== At4g25660, At4g25660, Arabidopsis thaliana ==

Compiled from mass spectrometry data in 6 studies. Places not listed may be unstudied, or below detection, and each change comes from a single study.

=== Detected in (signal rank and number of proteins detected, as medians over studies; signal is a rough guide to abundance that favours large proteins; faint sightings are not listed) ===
root	#1200 of 7100 (2 studies, 1000 to 1300)
seedling	#4100 of 6300 (3 studies, 3500 to 4300)
whole plant	#7000 of 10000 (1 study)